# snx7 – Sorting nexin 7, Danio rerio

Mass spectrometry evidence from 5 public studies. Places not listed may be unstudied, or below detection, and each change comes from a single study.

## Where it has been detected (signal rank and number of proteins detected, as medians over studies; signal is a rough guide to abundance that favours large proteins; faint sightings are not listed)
  gastrointestinal tract; #850 of 1700 (1 study)
  larval trunk; #2700 of 5700 (1 study)
  liver; #2800 of 5200 (1 study)
  atrium; #3200 of 5300 (1 study)
  ventricle; #3200 of 5000 (1 study)
  PAC2 cells; #4100 of 6400 (1 study)